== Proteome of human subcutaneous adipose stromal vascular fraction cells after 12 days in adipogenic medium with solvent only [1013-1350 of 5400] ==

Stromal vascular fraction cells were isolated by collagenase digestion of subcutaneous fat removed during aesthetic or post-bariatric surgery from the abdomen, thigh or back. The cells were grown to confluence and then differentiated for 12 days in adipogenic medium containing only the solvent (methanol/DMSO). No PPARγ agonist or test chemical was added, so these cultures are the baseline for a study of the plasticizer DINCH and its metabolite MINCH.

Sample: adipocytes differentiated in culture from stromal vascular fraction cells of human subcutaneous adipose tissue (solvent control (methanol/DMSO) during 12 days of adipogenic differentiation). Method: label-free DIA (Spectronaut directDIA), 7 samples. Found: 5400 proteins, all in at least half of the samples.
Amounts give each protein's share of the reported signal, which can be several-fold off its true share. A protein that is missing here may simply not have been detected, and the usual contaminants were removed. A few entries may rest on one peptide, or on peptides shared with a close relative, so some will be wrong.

gene,protein name,share (%),detected in
LETM1,Mitochondrial proton/calcium exchanger protein,0.016,7/7
EIF5B,Eukaryotic translation initiation factor 5B,0.016,7/7
CARHSP1,Calcium-regulated heat-stable protein 1,0.016,7/7
HPRT1,Hypoxanthine-guanine phosphoribosyltransferase,0.016,7/7
COL4A2,Collagen alpha-2(IV) chain,0.016,7/7
RP2,Protein XRP2,0.016,7/7
YES1,Tyrosine-protein kinase Yes,0.016,7/7
ATAD3A,ATPase family AAA domain-containing protein 3A,0.016,7/7
UPF1,Regulator of nonsense transcripts 1,0.016,7/7
CYB5R1,NADH-cytochrome b5 reductase 1,0.016,7/7
CPNE1,Copine-1,0.015,7/7
CSRP2,Cysteine and glycine-rich protein 2,0.015,7/7
SUCLG1,"Succinate--CoA ligase [ADP/GDP-forming] subunit alpha, mitochondrial",0.015,7/7
CBR3,Carbonyl reductase [NADPH] 3,0.015,7/7
DDX6,Probable ATP-dependent RNA helicase DDX6,0.015,7/7
SACM1L,Phosphatidylinositol-3-phosphatase SAC1,0.015,7/7
NANS,N-acetylneuraminate-9-phosphate synthase,0.015,7/7
COPE,Coatomer subunit epsilon,0.015,7/7
XPOT,Exportin-T,0.015,7/7
G3BP2,Ras GTPase-activating protein-binding protein 2,0.015,7/7
ANP32A,Acidic leucine-rich nuclear phosphoprotein 32 family member A,0.015,7/7
PSMD12,26S proteasome non-ATPase regulatory subunit 12,0.015,7/7
PDCD10,Programmed cell death protein 10,0.015,7/7
SRI,Sorcin,0.015,7/7
RPS15,Small ribosomal subunit protein uS19,0.015,7/7
NPC2,NPC intracellular cholesterol transporter 2,0.015,7/7
LEMD2,LEM domain-containing protein 2,0.015,7/7
AP2A2,AP-2 complex subunit alpha-2,0.015,7/7
HNRNPL,Heterogeneous nuclear ribonucleoprotein L,0.015,7/7
KIF21A,Kinesin-like protein KIF21A,0.015,6/7
PCMT1,Protein-L-isoaspartate(D-aspartate) O-methyltransferase,0.015,7/7
ATP5ME,"ATP synthase F(0) complex subunit e, mitochondrial",0.015,7/7
PSMD2,26S proteasome non-ATPase regulatory subunit 2,0.015,7/7
NAXE,NAD(P)H-hydrate epimerase,0.015,7/7
CAD,Multifunctional protein CAD,0.015,7/7
KCTD12,BTB/POZ domain-containing protein KCTD12,0.015,7/7
CRK,Adapter molecule crk,0.015,7/7
SEC23IP,SEC23-interacting protein,0.015,7/7
RHEB,GTP-binding protein Rheb,0.015,7/7
SH3BGRL,Adapter SH3BGRL,0.015,7/7
LOX,Protein-lysine 6-oxidase,0.015,7/7
FARSB,Phenylalanine--tRNA ligase beta subunit,0.015,7/7
SORBS3,Vinexin,0.015,7/7
LCP1,Plastin-2,0.015,7/7
SULT1A1,Sulfotransferase 1A1,0.015,7/7
COX7A2,"Cytochrome c oxidase subunit 7A2, mitochondrial",0.015,7/7
PSMD4,26S proteasome non-ATPase regulatory subunit 4,0.015,7/7
PNP,Purine nucleoside phosphorylase,0.015,7/7
ACO2,"Aconitate hydratase, mitochondrial",0.015,7/7
CAT,Catalase,0.015,7/7
ITGA5,Integrin alpha-5,0.015,7/7
ARPC1A,Actin-related protein 2/3 complex subunit 1A,0.015,7/7
COPS4,COP9 signalosome complex subunit 4,0.015,7/7
GPC6,Glypican-6,0.015,7/7
FKBP3,Peptidyl-prolyl cis-trans isomerase FKBP3,0.015,7/7
UQCRC1,"Cytochrome b-c1 complex subunit 1, mitochondrial",0.015,7/7
FANCA,Fanconi anemia group A protein,0.015,7/7
SLC7A5,Large neutral amino acids transporter small subunit 1,0.015,7/7
PDCD6,Programmed cell death protein 6,0.015,7/7
GSTM2,Glutathione S-transferase Mu 2,0.015,7/7
DAB2,Disabled homolog 2,0.015,7/7
COX6C,Cytochrome c oxidase subunit 6C,0.015,7/7
ADD3,Gamma-adducin,0.015,7/7
TWF2,Twinfilin-2,0.015,7/7
VDAC3,Non-selective voltage-gated ion channel VDAC3,0.015,7/7
SYNPO2,Synaptopodin-2,0.015,7/7
DIAPH1,Protein diaphanous homolog 1,0.014,7/7
SNRPE,Small nuclear ribonucleoprotein E,0.014,7/7
VPS4B,Vacuolar protein sorting-associated protein 4B,0.014,7/7
ACO1,Cytoplasmic aconitate hydratase,0.014,7/7
COL15A1,Collagen alpha-1(XV) chain,0.014,7/7
NIT2,Omega-amidase NIT2,0.014,7/7
EWSR1,RNA-binding protein EWS,0.014,7/7
PRRC1,Protein PRRC1,0.014,7/7
SCFD1,Sec1 family domain-containing protein 1,0.014,7/7
UBE2M,NEDD8-conjugating enzyme Ubc12,0.014,7/7
C11orf68,UPF0696 protein C11orf68,0.014,7/7
IGF2R,Cation-independent mannose-6-phosphate receptor,0.014,7/7
PAK2,Serine/threonine-protein kinase PAK 2,0.014,7/7
MTAP,S-methyl-5'-thioadenosine phosphorylase,0.014,7/7
UFM1,Ubiquitin-fold modifier 1,0.014,7/7
CD63,CD63 antigen,0.014,7/7
HSD17B12,Very-long-chain 3-oxoacyl-CoA reductase,0.014,7/7
PDIA5,Protein disulfide-isomerase A5,0.014,7/7
ERLIN2,Erlin-2,0.014,7/7
DHRS4,Dehydrogenase/reductase SDR family member 4,0.014,7/7
SFXN1,Sideroflexin-1,0.014,7/7
ESYT2,Extended synaptotagmin-2,0.014,7/7
RHOG,Rho-related GTP-binding protein RhoG,0.014,7/7
GNAQ,Guanine nucleotide-binding protein G(q) subunit alpha,0.014,7/7
VKORC1,Vitamin K epoxide reductase complex subunit 1,0.014,7/7
SLC27A3,Long-chain fatty acid transport protein 3,0.014,7/7
SH3PXD2B,SH3 and PX domain-containing protein 2B,0.014,7/7
CMPK1,UMP-CMP kinase,0.014,7/7
GLOD4,Glyoxalase domain-containing protein 4,0.014,7/7
GPS1,COP9 signalosome complex subunit 1,0.014,7/7
PPP3CB,Serine/threonine-protein phosphatase 2B catalytic subunit beta isoform,0.014,7/7
AIMP2,Aminoacyl tRNA synthase complex-interacting multifunctional protein 2,0.014,7/7
DDX17,Probable ATP-dependent RNA helicase DDX17,0.014,7/7
ATP1A3,Sodium/potassium-transporting ATPase subunit alpha-3,0.014,7/7
TNPO1,Transportin-1,0.014,7/7
RO60,RNA-binding protein RO60,0.014,7/7
PREP,Prolyl endopeptidase,0.014,7/7
SNX1,Sorting nexin-1,0.014,7/7
BAX,Apoptosis regulator BAX,0.014,7/7
WASF2,Actin-binding protein WASF2,0.014,7/7
THRAP3,Thyroid hormone receptor-associated protein 3,0.014,7/7
ARF5,ADP-ribosylation factor 5,0.014,7/7
LAMTOR1,Ragulator complex protein LAMTOR1,0.014,7/7
HSD17B10,3-hydroxyacyl-CoA dehydrogenase type-2,0.014,7/7
NSFL1C,NSFL1 cofactor p47,0.014,7/7
ANO6,Anoctamin-6,0.014,7/7
STAU1,Double-stranded RNA-binding protein Staufen homolog 1,0.014,7/7
CSPG4,Chondroitin sulfate proteoglycan 4,0.014,7/7
ARL3,ADP-ribosylation factor-like protein 3,0.014,7/7
ARSA,Arylsulfatase A,0.014,7/7
HNRNPH2,Heterogeneous nuclear ribonucleoprotein H2,0.014,7/7
SAR1A,Small COPII coat GTPase SAR1A,0.014,7/7
ATXN2L,Ataxin-2-like protein,0.014,7/7
MRPS23,Small ribosomal subunit protein mS23,0.014,7/7
PRPF8,Pre-mRNA-processing-splicing factor 8,0.014,7/7
PTTG1IP,Pituitary tumor-transforming gene 1 protein-interacting protein,0.014,7/7
TRIM25,E3 ubiquitin/ISG15 ligase TRIM25,0.013,7/7
GNB4,Guanine nucleotide-binding protein subunit beta-4,0.013,7/7
AKAP12,A-kinase anchor protein 12,0.013,7/7
CFL2,Cofilin-2,0.013,7/7
PSMD13,26S proteasome non-ATPase regulatory subunit 13,0.013,7/7
SNRPB,Small nuclear ribonucleoprotein-associated proteins B and B',0.013,7/7
DYNLRB1,Dynein light chain roadblock-type 1,0.013,7/7
ZFYVE26,Zinc finger FYVE domain-containing protein 26,0.013,7/7
VTA1,Vacuolar protein sorting-associated protein VTA1 homolog,0.013,7/7
LTA4H,Leukotriene A-4 hydrolase,0.013,7/7
RBMX,"RNA-binding motif protein, X chromosome",0.013,7/7
TYMP,Thymidine phosphorylase,0.013,7/7
PSMB3,Proteasome subunit beta type-3,0.013,7/7
CTBP1,C-terminal-binding protein 1,0.013,7/7
PYGL,"Glycogen phosphorylase, liver form",0.013,7/7
ACAA2,"3-ketoacyl-CoA thiolase, mitochondrial",0.013,7/7
CSF1R,Macrophage colony-stimulating factor 1 receptor,0.013,7/7
RUVBL1,RuvB-like 1,0.013,7/7
ARPC5L,Actin-related protein 2/3 complex subunit 5-like protein,0.013,7/7
API5,Apoptosis inhibitor 5,0.013,7/7
STRAP,Serine-threonine kinase receptor-associated protein,0.013,7/7
DECR1,"2,4-dienoyl-CoA reductase [(3E)-enoyl-CoA-producing], mitochondrial",0.013,7/7
SDHB,"Succinate dehydrogenase [ubiquinone] iron-sulfur subunit, mitochondrial",0.013,7/7
MYADM,Myeloid-associated differentiation marker,0.013,7/7
ASB6,Ankyrin repeat and SOCS box protein 6,0.013,7/7
NASP,Nuclear autoantigenic sperm protein,0.013,7/7
HNRNPC,Heterogeneous nuclear ribonucleoproteins C1/C2,0.013,7/7
SF3B1,Splicing factor 3B subunit 1,0.013,7/7
RBM3,RNA-binding protein 3,0.013,7/7
EIF1,Eukaryotic translation initiation factor 1,0.013,7/7
PLAA,Phospholipase A-2-activating protein,0.013,7/7
SH3GLB1,Endophilin-B1,0.013,7/7
NOMO3,BOS complex subunit NOMO3,0.013,7/7
LMNB1,Lamin-B1,0.013,7/7
STMN1,Stathmin,0.013,7/7
AP3S1,AP-3 complex subunit sigma-1,0.013,7/7
BGN,Biglycan,0.013,7/7
GALK1,Galactokinase,0.013,7/7
SUMO1,Small ubiquitin-related modifier 1,0.013,7/7
NCKAP1,Nck-associated protein 1,0.013,7/7
ITGA11,Integrin alpha-11,0.013,7/7
GRHPR,Glyoxylate reductase/hydroxypyruvate reductase,0.013,7/7
UBLCP1,Ubiquitin-like domain-containing CTD phosphatase 1,0.013,7/7
PUF60,Poly(U)-binding-splicing factor PUF60,0.013,7/7
GMPPB,Mannose-1-phosphate guanylyltransferase catalytic subunit beta,0.013,7/7
SRSF7,Serine/arginine-rich splicing factor 7,0.013,7/7
DLAT,"Dihydrolipoyllysine-residue acetyltransferase component of pyruvate dehydrogenase complex, mitochondrial",0.013,7/7
NUCB1,Nucleobindin-1,0.013,7/7
PAPSS2,Bifunctional 3'-phosphoadenosine 5'-phosphosulfate synthase 2,0.013,7/7
ERAP1,Endoplasmic reticulum aminopeptidase 1,0.013,7/7
SF3B3,Splicing factor 3B subunit 3,0.013,7/7
PCNA,Proliferating cell nuclear antigen,0.013,7/7
STOML2,"Stomatin-like protein 2, mitochondrial",0.013,7/7
NAGLU,Alpha-N-acetylglucosaminidase,0.013,7/7
SELENBP1,Methanethiol oxidase,0.013,7/7
SRP68,Signal recognition particle subunit SRP68,0.013,7/7
GCN1,Stalled ribosome sensor GCN1,0.013,7/7
RAB3GAP2,Rab3 GTPase-activating protein non-catalytic subunit,0.013,7/7
SNX6,Sorting nexin-6,0.013,7/7
HMOX1,Heme oxygenase 1,0.013,7/7
RAB21,Ras-related protein Rab-21,0.012,7/7
STING1,Stimulator of interferon genes protein,0.012,7/7
AK4,"Adenylate kinase 4, mitochondrial",0.012,7/7
TM9SF3,Transmembrane 9 superfamily member 3,0.012,7/7
APOE,Apolipoprotein E,0.012,7/7
RIC8A,Chaperone Ric-8A,0.012,7/7
SUMF2,Inactive C-alpha-formylglycine-generating enzyme 2,0.012,7/7
TRAM1,Translocating chain-associated membrane protein 1,0.012,7/7
ATP6V0D1,V-type proton ATPase subunit d 1,0.012,7/7
EMC1,ER membrane protein complex subunit 1,0.012,7/7
DDT,D-dopachrome decarboxylase,0.012,7/7
HEBP1,Heme-binding protein 1,0.012,7/7
SLC25A18,Mitochondrial glutamate carrier 2,0.012,7/7
CTSC,Dipeptidyl peptidase 1,0.012,7/7
TMCO1,Calcium load-activated calcium channel,0.012,7/7
SUGT1,Protein SGT1 homolog,0.012,7/7
TNKS1BP1,182 kDa tankyrase-1-binding protein,0.012,7/7
NNT,"NAD(P) transhydrogenase, mitochondrial",0.012,7/7
ASAH1,Acid ceramidase,0.012,7/7
PPP2R5D,Serine/threonine-protein phosphatase 2A 56 kDa regulatory subunit delta isoform,0.012,7/7
DES,Desmin,0.012,7/7
ALDH1A3,Retinaldehyde dehydrogenase 3,0.012,7/7
CHCHD3,MICOS complex subunit MIC19,0.012,7/7
SCAMP4,Secretory carrier-associated membrane protein 4,0.012,7/7
IGFBP7,Insulin-like growth factor-binding protein 7,0.012,7/7
ETHE1,"Persulfide dioxygenase ETHE1, mitochondrial",0.012,7/7
MYO6,Unconventional myosin-VI,0.012,7/7
TP53I3,Quinone oxidoreductase PIG3,0.012,7/7
QKI,KH domain-containing RNA-binding protein QKI,0.012,7/7
RTRAF,"RNA transcription, translation and transport factor protein",0.012,7/7
PXDN,Peroxidasin homolog,0.012,7/7
LNPK,Endoplasmic reticulum junction formation protein lunapark,0.012,7/7
MLEC,Malectin,0.012,7/7
SDCBP,Syntenin-1,0.012,7/7
ANO10,Anoctamin-10,0.012,7/7
BTF3L4,Transcription factor BTF3 homolog 4,0.012,7/7
FKBP4,Peptidyl-prolyl cis-trans isomerase FKBP4,0.012,7/7
HDAC1,Histone deacetylase 1,0.012,7/7
TWF1,Twinfilin-1,0.012,7/7
PLXDC2,Plexin domain-containing protein 2,0.012,7/7
FLII,Protein flightless-1 homolog,0.012,7/7
EIF3D,Eukaryotic translation initiation factor 3 subunit D,0.012,7/7
SDHA,"Succinate dehydrogenase [ubiquinone] flavoprotein subunit, mitochondrial",0.012,7/7
NID2,Nidogen-2,0.012,7/7
GALNT2,Polypeptide N-acetylgalactosaminyltransferase 2,0.012,7/7
TMSB10,Thymosin beta-10,0.012,7/7
RAB14,Ras-related protein Rab-14,0.012,7/7
ADA,Adenosine deaminase,0.012,7/7
EMD,Emerin,0.012,7/7
DDAH1,"N(G),N(G)-dimethylarginine dimethylaminohydrolase 1",0.012,7/7
AIDA,"Axin interactor, dorsalization-associated protein",0.012,7/7
RBM14,RNA-binding protein 14,0.012,7/7
NUDT5,ADP-sugar pyrophosphatase,0.012,7/7
RAB18,Ras-related protein Rab-18,0.012,7/7
NUCKS1,Nuclear ubiquitous casein and cyclin-dependent kinase substrate 1,0.012,7/7
VASN,Vasorin,0.012,7/7
CTHRC1,Collagen triple helix repeat-containing protein 1,0.012,7/7
UBXN1,UBX domain-containing protein 1,0.012,7/7
MAP2K1,Dual specificity mitogen-activated protein kinase kinase 1,0.012,7/7
OGDH,2-oxoglutarate dehydrogenase complex component E1,0.012,7/7
CDH13,Cadherin-13,0.012,7/7
PPP3CA,Protein phosphatase 3 catalytic subunit alpha,0.012,7/7
NPLOC4,Nuclear protein localization protein 4 homolog,0.012,7/7
TSN,Translin,0.012,7/7
TMX3,Protein disulfide-isomerase TMX3,0.012,7/7
ZNF207,BUB3-interacting and GLEBS motif-containing protein ZNF207,0.012,7/7
PLCH1,"1-phosphatidylinositol 4,5-bisphosphate phosphodiesterase eta-1",0.011,7/7
EIF3I,Eukaryotic translation initiation factor 3 subunit I,0.011,7/7
FARSA,Phenylalanine--tRNA ligase alpha subunit,0.011,7/7
KATNAL2,Katanin p60 ATPase-containing subunit A-like 2,0.011,7/7
NCEH1,Neutral cholesterol ester hydrolase 1,0.011,7/7
LIN7C,Protein lin-7 homolog C,0.011,7/7
NRAS,GTPase NRas,0.011,7/7
TAX1BP3,Tax1-binding protein 3,0.011,7/7
COPZ1,Coatomer subunit zeta-1,0.011,7/7
RFTN1,Raftlin,0.011,7/7
MAP1S,Microtubule-associated protein 1S,0.011,7/7
LNPEP,Leucyl-cystinyl aminopeptidase,0.011,7/7
HDGF,Hepatoma-derived growth factor,0.011,7/7
TOR1B,Torsin-1B,0.011,7/7
SPRYD3,SPRY domain-containing protein 3,0.011,7/7
SF1,Splicing factor 1,0.011,7/7
NDUFC2,NADH dehydrogenase [ubiquinone] 1 subunit C2,0.011,7/7
HSPB7,Heat shock protein beta-7,0.011,7/7
SAE1,SUMO-activating enzyme subunit 1,0.011,7/7
PPP2R2A,Serine/threonine-protein phosphatase 2A 55 kDa regulatory subunit B alpha isoform,0.011,7/7
SERPINE2,Glia-derived nexin,0.011,7/7
DYNC1LI1,Cytoplasmic dynein 1 light intermediate chain 1,0.011,7/7
GSDME,Gasdermin-E,0.011,7/7
UFL1,E3 UFM1-protein ligase 1,0.011,7/7
VAMP3,Vesicle-associated membrane protein 3,0.011,7/7
PAIP1,Polyadenylate-binding protein-interacting protein 1,0.011,7/7
COASY,Bifunctional coenzyme A synthase,0.011,7/7
KPNA4,Importin subunit alpha-3,0.011,7/7
LAMTOR4,Ragulator complex protein LAMTOR4,0.011,7/7
LRRC47,Leucine-rich repeat-containing protein 47,0.011,7/7
TP53I11,Tumor protein p53-inducible protein 11,0.011,7/7
EIF4G3,Eukaryotic translation initiation factor 4 gamma 3,0.011,7/7
SEC24C,Protein transport protein Sec24C,0.011,7/7
PLXND1,Plexin-D1,0.011,7/7
EIF3K,Eukaryotic translation initiation factor 3 subunit K,0.011,7/7
FBLN2,Fibulin-2,0.011,7/7
UBE2L3,Ubiquitin-conjugating enzyme E2 L3,0.011,7/7
SLC25A12,"Electrogenic aspartate/glutamate antiporter SLC25A12, mitochondrial",0.011,7/7
LGMN,Legumain,0.011,7/7
SSRP1,FACT complex subunit SSRP1,0.011,7/7
M6PR,Cation-dependent mannose-6-phosphate receptor,0.011,7/7
WDR77,Methylosome protein WDR77,0.011,7/7
HSPH1,Heat shock protein 105 kDa,0.011,7/7
SKIC8,Superkiller complex protein 8,0.011,7/7
GRB2,Growth factor receptor-bound protein 2,0.011,7/7
PDLIM3,PDZ and LIM domain protein 3,0.011,7/7
RLIG1,RNA ligase 1,0.011,6/7
MTDH,Protein LYRIC,0.011,7/7
PIGT,GPI-anchor transamidase component PIGT,0.011,7/7
NAGA,Alpha-N-acetylgalactosaminidase,0.011,7/7
EIF5,Eukaryotic translation initiation factor 5,0.011,7/7
TPSB2,Tryptase beta-2,0.011,7/7
SEC16A,Protein transport protein Sec16A,0.011,7/7
MAGT1,Dolichyl-diphosphooligosaccharide--protein glycosyltransferase subunit MAGT1,0.011,7/7
RCC1,Regulator of chromosome condensation,0.011,7/7
TIMP1,Metalloproteinase inhibitor 1,0.011,7/7
USP9Y,Ubiquitin carboxyl-terminal hydrolase 9Y,0.011,7/7
PPP1R7,Protein phosphatase 1 regulatory subunit 7,0.011,7/7
PPCS,Phosphopantothenate--cysteine ligase,0.011,7/7
TMED2,Transmembrane emp24 domain-containing protein 2,0.011,7/7
TAPBP,Tapasin,0.011,7/7
CRKL,Crk-like protein,0.011,7/7
ACBD3,Golgi resident protein GCP60,0.011,7/7
DYNC1I2,Cytoplasmic dynein 1 intermediate chain 2,0.011,7/7
ACTR1A,Alpha-centractin,0.011,7/7
PYCR2,Pyrroline-5-carboxylate reductase 2,0.011,7/7
ADD1,Alpha-adducin,0.011,7/7
PRRC2A,Protein PRRC2A,0.011,7/7
IARS2,"Isoleucine--tRNA ligase, mitochondrial",0.011,7/7
H6PD,GDH/6PGL endoplasmic bifunctional protein,0.011,7/7
PHLDB1,Pleckstrin homology-like domain family B member 1,0.011,7/7
UAP1,UDP-N-acetylhexosamine pyrophosphorylase,0.011,7/7
MICAL1,[F-actin]-monooxygenase MICAL1,0.011,7/7
PRKAA1,5'-AMP-activated protein kinase catalytic subunit alpha-1,0.011,7/7
ROCK2,Rho-associated protein kinase 2,0.011,7/7
SCRN1,Secernin-1,0.011,7/7
CELF1,CUGBP Elav-like family member 1,0.011,7/7
UBFD1,Ubiquitin domain-containing protein UBFD1,0.011,7/7
MAN2B1,Lysosomal alpha-mannosidase,0.011,7/7
CTSS,Cathepsin S,0.011,7/7
CHPF,Chondroitin sulfate synthase 2,0.011,7/7
RAB13,Ras-related protein Rab-13,0.011,7/7
CDH11,Cadherin-11,0.011,7/7
NDUFV1,"NADH dehydrogenase [ubiquinone] flavoprotein 1, mitochondrial",0.011,7/7
RANGAP1,Ran GTPase-activating protein 1,0.011,7/7
LSS,Lanosterol synthase,0.011,7/7
ACP2,Lysosomal acid phosphatase,0.011,7/7
RPL36A,Large ribosomal subunit protein eL42,0.011,7/7
EIF4G2,Eukaryotic translation initiation factor 4 gamma 2,0.011,7/7
DNAJC10,DnaJ homolog subfamily C member 10,0.011,7/7